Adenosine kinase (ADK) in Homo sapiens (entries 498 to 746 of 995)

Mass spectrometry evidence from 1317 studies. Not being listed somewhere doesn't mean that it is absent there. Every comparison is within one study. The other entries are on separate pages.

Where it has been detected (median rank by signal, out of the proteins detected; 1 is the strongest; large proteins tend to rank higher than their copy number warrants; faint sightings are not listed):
HSC-6 cells | #1200 of 3200 (1 study)
MNT-1 cells | #1600 of 5800 (2 studies, 1200 to 2000)
iPSC-derived astrocytes | #1700 of 6900 (3 studies, 1700 to 2400)
KM12 cells | #1600 of 5500 (2 studies, 1000 to 2100)
SW1990 cells | #1800 of 7000 (1 study)
neutrophils | #1100 of 2900 (5 studies, 240 to 1700)
cardiac fibroblasts | #1200 of 3200 (2 studies)
exocrine pancreas parenchyma | #1100 of 2500 (1 study)
pheochromocytoma cells | #1300 of 3600 (1 study)
92-1 cells | #1200 of 2900 (1 study)
umbilical vein endothelial cells | #1600 of 5600 (4 studies, 930 to 2100)
HFFF2 cells (Homo sapiens with Human betaherpesvirus 5) | #1800 of 6800 (1 study)
H4 neuroglioma cells | #1300 of 3500 (1 study)
BT40 cells | #1500 of 4600 (1 study)
CD3+ T cells | #1200 of 3100 (1 study)
OV81.2 cells | #1800 of 7200 (1 study)
cardiac organoids | #1600 of 5200 (2 studies, 1500 to 1700)
lung adenocarcinoma | #1500 of 4800 (2 studies, 540 to 2500)
iPSC-derived midbrain dopaminergic neurons | #1800 of 6800 (2 studies, 1300 to 2300)
EA.hy926 cells | #1900 of 7900 (2 studies, 860 to 3000)
SK-OV-3 cells | #1400 of 4400 (4 studies, 410 to 2000)
patient-derived glioblastoma cells | #1400 of 4100 (1 study)
AC16 cells | #1700 of 6500 (2 studies, 980 to 2500)
tonsil | #1300 of 3600 (2 studies, 1100 to 1500)
valve interstitial cells | #1900 of 7600 (1 study)
kidney organoids | #1400 of 3800 (2 studies, 740 to 2000)
H1944 cells | #1100 of 2700 (1 study)
bone marrow mesenchymal stem cells | #1600 of 5500 (2 studies, 1400 to 1900)
OPM-2 cells | #2000 of 8100 (1 study)
HPAF-II cells | #1100 of 2700 (3 studies, 770 to 1300)
IMR-90 cells | #1900 of 7500 (1 study)
3D bone model | #1300 of 3300 (1 study)
retinal pigment epithelium | #1900 of 7100 (1 study)
A375 cells | #1700 of 5800 (15 studies, middle half 1100 to 2400)
T-ALL cells | #1500 of 4800 (2 studies, 1400 to 1600)
1BR3-hTERT cells | #1900 of 7400 (1 study)
2-cell embryo | #1700 of 6100 (1 study)
olfactory bulb | #1200 of 3000 (2 studies, 1000 to 1400)
Jurkat cells | #1800 of 6500 (14 studies, middle half 1500 to 1900)
3D intestinal model (Homo sapiens with Entamoeba histolytica) | #780 of 1200 (1 study)
MEG-01 cells | #1900 of 7300 (2 studies, 1800 to 2000)
breast tumor | #1500 of 4400 (6 studies, 940 to 2200)
QH cells | #1300 of 3500 (1 study)
NCI-H1650 cells | #1300 of 3300 (1 study)
OCI cells | #1200 of 2900 (1 study)
PNT1A cells | #1600 of 5300 (1 study)
brain organoids (Homo sapiens with Oropouche virus) | #1600 of 5200 (1 study)
embryoid bodies | #1900 of 7200 (1 study)
stem cell-derived cerebral organoids | #1700 of 5600 (1 study)
MUTZ-3 cells | #1500 of 4200 (1 study)
gingiva | #860 of 1400 (1 study)
pleura | #1700 of 5500 (1 study)
CD8+ T cell clones | #1200 of 2800 (1 study)
293T cells | #1700 of 5400 (2 studies)
myoblasts | #1200 of 2700 (2 studies, 1100 to 1200)
myoblasts (Homo sapiens with Zika virus) | #1300 of 3300 (1 study)
left atrium | #1700 of 5300 (1 study)
ovarian tumor | #2000 of 7300 (3 studies, 1100 to 2000)
786-O cells | #1100 of 2200 (1 study)
SK-N-SH cells (Homo sapiens with West Nile virus) | #1300 of 3200 (1 study)
NCI-H929 cells | #2100 of 8500 (1 study)
placenta | #1100 of 2100 (2 studies, 910 to 1200)
kidney | #1500 of 3900 (5 studies, 1000 to 3100)
T2 cells | #1600 of 4700 (1 study)
cardiac microtissue | #1300 of 3300 (1 study)
iPSC-derived cardiac cells | #1900 of 6800 (1 study)
honeycomb cyst airway | #1400 of 3500 (1 study)
white matter | #1700 of 5200 (2 studies, 1400 to 2000)
SiHa cells | #880 of 1400 (1 study)
VL-17A cells | #1800 of 6100 (1 study)
soleus muscle | #1400 of 3600 (1 study)
glioblastoma stem cells | #1400 of 3400 (1 study)
GSC456 glioblastoma stem cells | #2000 of 7000 (1 study)
JJN-3 cells | #2200 of 8400 (1 study)
peripheral blood AML blasts | #1800 of 5500 (1 study)
H1688 cells | #1100 of 2200 (1 study)
lentoid bodies | #2200 of 8700 (1 study)
T-REx-293 cells | #2000 of 7100 (2 studies, 1500 to 2500)
heart left ventricle | #1800 of 5500 (3 studies, 1600 to 2000)
visceral adipose tissue | #1100 of 2300 (3 studies, 780 to 1300)
urothelial tumoroids | #1500 of 3800 (1 study)
SW480 and SW620 cells | #1400 of 3700 (1 study)
HSB-2 cells | #1400 of 3300 (1 study)
NCI-H23 cells | #1800 of 5400 (2 studies, 900 to 2600)
SK-N-SH cells (Homo sapiens with Japanese encephalitis virus) | #1400 of 3200 (1 study)
colon mucosa | #1500 of 3700 (4 studies, 1300 to 1700)
iPSC-derived neurons | #2000 of 6800 (6 studies, 1700 to 2800)
left ventricle | #1700 of 5000 (5 studies, 1400 to 2300)
T cells | #1500 of 3900 (6 studies, 230 to 1900)
prostate tumor xenograft | #930 of 1500 (1 study)
dentate gyrus | #1700 of 4900 (1 study)
germinal vesicle oocytes | #1900 of 6000 (1 study)
HK-2 cells (Homo sapiens with Severe acute respiratory syndrome coronavirus 2) | #1600 of 4300 (1 study)
lung alveoli | #1000 of 1700 (1 study)
Huh7 cells (Homo sapiens with SARS coronavirus) | #1900 of 6500 (1 study)
NCH82 cells | #1200 of 2600 (1 study)
myotubes | #1400 of 3500 (2 studies)
hTERT-BJ-5ta fibroblasts | #1200 of 2300 (1 study)
iPSC-derived podocytes | #1400 of 3400 (1 study)
colon cancer cells | #1900 of 6100 (1 study)
RT-112 cells | #1200 of 2600 (2 studies, 1200 to 1300)
VCaP cells | #2000 of 6300 (2 studies, 1300 to 2600)
MOLT-16 cells | #1400 of 3400 (1 study)
MO3.13 cells | #1300 of 2600 (2 studies, 1100 to 1400)
activated CD4+ T cells | #1500 of 3400 (1 study)
regulatory T cells | #1400 of 3100 (1 study)
platelets | #1400 of 3100 (3 studies, 1200 to 1500)
tumor | #2000 of 6200 (1 study)
monocytes | #1400 of 3000 (3 studies, 1000 to 2200)
cholangiocytes | #2200 of 7500 (1 study)
colon | #1700 of 4400 (6 studies, 720 to 2100)
iPSC-derived macrophages | #1700 of 4500 (4 studies, 1200 to 2400)
Hs 578T cells | #1900 of 5600 (2 studies, 1000 to 2700)
amnion | #1200 of 2100 (1 study)
giant cell tumor of bone cells | #2100 of 7000 (1 study)
KM12C cells | #2100 of 6800 (1 study)
brainstem organoids | #1400 of 3000 (1 study)
jejunal mucosa | #2000 of 6400 (1 study)
pancreatic ductal adenocarcinoma xenograft (Homo sapiens with Mus musculus) | #1300 of 2800 (1 study)
iPSC-derived cardiomyocytes | #2000 of 6200 (5 studies, 1400 to 3000)
HPB-ALL cells | #1400 of 3200 (1 study)
SK-N-SH cells | #1500 of 3300 (1 study)
low-density neutrophils | #1500 of 3200 (1 study)
medulla oblongata | #1400 of 2900 (1 study)
fibroblasts (Homo sapiens with Human betaherpesvirus 5) | #2100 of 6900 (1 study)
SCC-25 cells | #1500 of 3300 (1 study)
Huh7 cells (Homo sapiens with Severe acute respiratory syndrome coronavirus 2) | #2000 of 5900 (2 studies, 1700 to 2300)
embryonic stem cells | #2300 of 8100 (4 studies, 1700 to 3700)
BxPC-3 cells | #1500 of 3300 (3 studies, 1000 to 1500)
Huh7 cells | #2200 of 7200 (9 studies, middle half 2000 to 2600)
SUP-T1 cells | #1400 of 2700 (2 studies, 1300 to 1400)
CD4+ CAR-T cells | #1900 of 5100 (1 study)
LP-1 cells | #2400 of 8100 (1 study)
pancreatic neuroendocrine neoplasm | #2200 of 7000 (1 study)
gingival crevicular fluid (Homo sapiens with microbial community) | #1300 of 2500 (1 study)
Burkitt lymphoma tumor | #1800 of 4900 (1 study)
cerebral cortex | #2000 of 5500 (4 studies, 800 to 2800)
sputum | #1200 of 2200 (2 studies, 1000 to 1500)
left ventricle myocardium | #1400 of 2700 (2 studies)
IMR-32 cells | #1500 of 3200 (1 study)
liver sinusoidal endothelial cells | #2200 of 6800 (1 study)
C1R cells | #1300 of 2200 (1 study)
kidney cortex | #1800 of 4600 (2 studies)
cytotrophoblast progenitor cells | #1500 of 2900 (1 study)
astrocytes | #1700 of 4000 (3 studies, 1100 to 2100)
transplanted colon organoids | #1900 of 4700 (1 study)
SGBS preadipocytes | #1400 of 2600 (1 study)
differentiated neurons | #1500 of 3200 (1 study)
tumor pericytes | #2000 of 5600 (1 study)
CD8+ T cells | #1400 of 2600 (3 studies, 780 to 1400)
iPSC-derived cortical neurons | #2000 of 5500 (2 studies, 2000 to 2100)
interventricular septum | #2000 of 5400 (1 study)
CuFi-5 cells | #1700 of 3700 (1 study)
A549 cells (Homo sapiens with Human adenovirus C serotype 5) | #2100 of 5600 (1 study)
intermediate monocytes | #1800 of 4100 (1 study)
HCT-15 cells | #2100 of 5900 (2 studies, 1300 to 3000)
LNCaP-abl cells | #1200 of 1900 (1 study)
granulosa cells | #1800 of 4000 (4 studies, 1600 to 2200)
surgical drain fluid | #1200 of 1700 (1 study)
dermal microvascular endothelial cells | #2300 of 6700 (2 studies, 780 to 3800)
right ventricle myocardium | #1400 of 2600 (1 study)
colon goblet cells | #2300 of 6800 (1 study)
dermis | #1400 of 2500 (2 studies, 1300 to 1500)
diffuse intrinsic pontine glioma cells | #1500 of 2600 (1 study)
conventional CD4+ T cells | #1600 of 3000 (1 study)
H9 embryonic stem cells | #1900 of 4600 (1 study)
skeletal muscle | #1600 of 3200 (7 studies, 1300 to 3100)
A549-ACE2 cells (Homo sapiens with Severe acute respiratory syndrome-related coronavirus) | #2200 of 5700 (1 study)
cultured adipocytes | #2200 of 6000 (1 study)
mural thrombus | #1200 of 1700 (1 study)
epithelium overlying fibroblastic foci | #1500 of 2500 (1 study)
high-grade glioma | #1700 of 3500 (2 studies, 1300 to 2100)
bronchoalveolar lavage fluid | #1600 of 3200 (2 studies, 1100 to 2200)
thyroid | #1300 of 1900 (2 studies, 1200 to 1300)
exocrine pancreas | #2200 of 5800 (2 studies, 1200 to 3300)
OVCAR-3 cells | #2700 of 8700 (2 studies, 930 to 4500)
colorectal tumor | #1800 of 4000 (5 studies, 1200 to 2200)
colon submucosa/wall | #1600 of 3000 (1 study)
heart | #1900 of 4200 (3 studies, 1800 to 2600)
hepatic progenitor cells | #1700 of 3400 (1 study)
KM12SM cells | #2400 of 6700 (1 study)
Huh7 cells (Homo sapiens with MERS coronavirus) | #2400 of 6900 (1 study)
pancreatic tumor stroma | #1300 of 1900 (1 study)
TT cells | #2700 of 8100 (1 study)
frontal cortex | #1900 of 4100 (3 studies, 1400 to 2700)
sperm | #2100 of 5000 (3 studies, 2000 to 2200)
nasal mucosa | #1900 of 4000 (1 study)
QBI-293 cells | #2500 of 7000 (1 study)
KGN cells | #1900 of 4100 (3 studies, 1700 to 2400)
RERF-LC-KJ cells | #1700 of 3300 (1 study)
BT12 cells | #1500 of 2400 (1 study)
small airway | #1500 of 2600 (1 study)
C-28/I2 cells | #1900 of 3800 (1 study)
MD55A3 cells | #2600 of 7700 (1 study)
ileum | #1800 of 3500 (1 study)
HMC3 cells | #2700 of 8100 (2 studies, 2200 to 3200)
pancreatic tumor epithelium | #1700 of 3200 (1 study)
KYSE-270 cells | #2800 of 8300 (1 study)
stem cell-derived islets | #2100 of 4700 (1 study)
aortic valve | #1900 of 3800 (1 study)
HD-MB03 cells | #2000 of 4300 (2 studies, 1800 to 2200)
induced pluripotent stem cells | #2700 of 7700 (15 studies, middle half 2100 to 3500)
DAOY cells | #2300 of 5900 (2 studies, 2000 to 2700)
SK-MEL-28 cells | #3200 of 11000 (1 study)
Expi293F cells | #1800 of 3400 (1 study)
urinary bladder | #2100 of 4600 (1 study)
ovarian carcinoma | #2000 of 4400 (1 study)
iPS cells | #1900 of 3800 (4 studies, 1700 to 2100)
brain | #2200 of 5100 (3 studies, 1500 to 2500)
jejunal enterocytes | #2400 of 6200 (1 study)
NCI-H292 cells | #1400 of 2000 (1 study)
Caki-2 cells | #1800 of 3300 (1 study)
A375R cells | #2400 of 5600 (1 study)
PEO1 cells | #2500 of 6300 (1 study)
meningioma | #1500 of 2100 (1 study)
nasal epithelium ALI culture (Homo sapiens with Severe acute respiratory syndrome coronavirus 2) | #2100 of 4300 (1 study)
iPSC-derived midbrain progenitor cells | #2600 of 6700 (1 study)
oral squamous cell carcinoma | #2200 of 4600 (1 study)
dorsolateral prefrontal cortex | #1700 of 2800 (1 study)
WM239A cells | #2700 of 7200 (1 study)
nasal epithelium ALI culture | #2100 of 4300 (1 study)
muscle-tendon tissue | #1800 of 3000 (1 study)
HCCLM3 cells | #2500 of 5800 (1 study)
trophectoderm-like cells | #3000 of 8600 (1 study)
infrarenal aorta | #1600 of 2300 (1 study)
cerebellum | #2000 of 3700 (3 studies, 1300 to 2400)
placental villi (Homo sapiens with Zika virus) | #1900 of 3200 (1 study)
breast cell lines | #1600 of 2300 (1 study)
neuroepithelial stem cells | #1900 of 3200 (1 study)
aortic smooth muscle cells | #2400 of 5300 (1 study)
thoracic aorta | #2800 of 6800 (1 study)
skin tumor | #2700 of 6500 (1 study)
olfactory mucosa | #2000 of 3300 (1 study)
SK-MEL-239 cells | #2400 of 4700 (1 study)
craniopharyngioma | #2500 of 5300 (1 study)
2102Ep cells | #2000 of 3200 (1 study)
placental villi | #2000 of 3200 (1 study)
iPSC-derived endothelial cells | #2900 of 6700 (1 study)
hepatocyte-like cells | #2000 of 3300 (1 study)
prostate | #2400 of 4700 (2 studies, 1600 to 3200)
CHLA-266 cells | #1800 of 2700 (1 study)
teratoma | #2100 of 3400 (1 study)
HLE-B3 cells | #2400 of 4600 (1 study)
BEAS-2B cells | #2600 of 5200 (2 studies, 1600 to 3600)
frontal lobe | #2000 of 3000 (1 study)
Huh7 xenograft tumor (Homo sapiens with Mus musculus) | #2400 of 4400 (1 study)
SK-MEL-2 cells | #2900 of 6600 (1 study)
CA1 region of hippocampus | #2700 of 5300 (1 study)
right atrial appendage | #2300 of 3900 (1 study)